## Proteome of Saccharomyces cerevisiae cells lacking UPF3 compared with wild type

Whole-cell lysates of baker's yeast with a deletion of UPF3 were compared with wild-type cells by label-free proteomics. UPF3 is a core factor of nonsense-mediated mRNA decay, the surveillance pathway that degrades mRNAs with premature stop codons and also regulates a subset of normal transcripts. The comparison was part of a knockout screen of mRNA-associated RNA-binding proteins.

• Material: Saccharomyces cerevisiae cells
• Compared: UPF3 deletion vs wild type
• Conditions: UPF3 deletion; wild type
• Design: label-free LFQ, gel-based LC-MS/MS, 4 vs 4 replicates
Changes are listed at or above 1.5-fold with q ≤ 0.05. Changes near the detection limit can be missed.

Of 2834 proteins compared, 65 were higher and 31 lower in “UPF3 deletion” than in “wild type”.

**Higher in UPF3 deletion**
gene	protein_id	factor
RPL24A	P04449	6.2-fold
SKP1	P52286	3.8-fold
CPA1	P07258	3.6-fold
NCE103	P53615	3.1-fold
AAR2	P32357	2.9-fold
OTU1	P43558	2.8-fold
VMA3	P25515	2.8-fold
CDD1	Q06549	2.6-fold
BUD32	P53323	2.6-fold
RTR1	P40084	2.5-fold
RIB4	P50861	2.4-fold
COQ4	O13525	2.3-fold
ENT4	Q07872	2.2-fold
SPC24	Q04477	2.2-fold
NMD4	Q12129	2.2-fold
PAN6	P40459	2.1-fold
NTA1	P40354	2.1-fold
HRT3	Q12347	2-fold
FPR2	P32472	2-fold
LSB1	P53281	2-fold
RIM1	P32445	1.9-fold
FMS1	P50264	1.9-fold
NUT2	Q06213	1.9-fold
RPP2B	P02400	1.9-fold
HCR1	Q05775	1.9-fold
GYP6	P32806	1.9-fold
RIB1	P38066	1.8-fold
AGC1	Q12482	1.8-fold
TPM2	P40414	1.8-fold
ATP10	P18496	1.8-fold
IMO32	P53219	1.8-fold
SRY1	P36007	1.8-fold
MRPL49	P40858	1.8-fold
AIM46	P38885	1.8-fold
URA1	P28272	1.8-fold
GLN1	P32288	1.8-fold
YDL144C	Q07589	1.8-fold
MET13	P53128	1.7-fold
SRB6	P32570	1.7-fold
CTO1	P25616	1.7-fold
YRF1-6	P53819	1.7-fold
MIL1	P43564	1.7-fold
MLS1	P30952	1.7-fold
PPN1	Q04119	1.7-fold
VAM7	P32912	1.6-fold
YGL242C	P53066	1.6-fold
GRX1	P25373	1.6-fold
RPN13	O13563	1.6-fold
CEM1	P39525	1.6-fold
CKI1	P20485	1.6-fold
GCG1	P32656	1.6-fold
YMR074C	Q04773	1.6-fold
URA4	P20051	1.6-fold
SOL4	P53315	1.6-fold
ALB1	P47019	1.6-fold
PFY1	P07274	1.6-fold
BSP1	Q06604	1.6-fold
ATP16	Q12165	1.5-fold
GTB1	Q04924	1.5-fold
YGP1	P38616	1.5-fold
MNS1	P32906	1.5-fold
YPR043W	YPR043W	1.5-fold
IRC24	P40580	1.5-fold
UTR1	P21373	1.5-fold
TRS33	Q99394	1.5-fold

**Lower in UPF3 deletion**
gene	protein_id	factor
SPT2	P06843	2.6-fold
ANB1	P19211	2.6-fold
TSC10	P38342	2.2-fold
SIR3	P06701	2-fold
UBX3	Q12229	2-fold
ALD2	P47771	1.9-fold
YET1	P35723	1.8-fold
SED4	P25365	1.8-fold
MCD4	P36051	1.8-fold
DDR48	P18899	1.8-fold
ALG2	P43636	1.8-fold
PHO5	P00635	1.8-fold
PHO12/PHO11	P38693	1.7-fold
PHO86	P46956	1.7-fold
PPN2	P40152	1.7-fold
YPK2	P18961	1.7-fold
SST2	P11972	1.7-fold
NOP15	P53927	1.7-fold
AYR1	P40471	1.6-fold
MDG1	P53885	1.6-fold
ATP11	P32453	1.6-fold
VTC3	Q02725	1.6-fold
YKL100C	P34248	1.6-fold
JSN1	P47135	1.6-fold
SOF1	P33750	1.6-fold
FMP52	P40008	1.6-fold
SSO1	P32867	1.5-fold
SIM1	P40472	1.5-fold
BET4	Q00618	1.5-fold
DFR1	P07807	1.5-fold
BDF1	P35817	1.5-fold

Among the increased proteins is NMD4, a factor associated with the nonsense-mediated decay machinery, while several phosphate-responsive proteins (PHO5, PHO86, PHO12/PHO11, VTC3, PPN2) are lower. Each deletion is a single strain, so some changes may stem from strain background rather than loss of UPF3.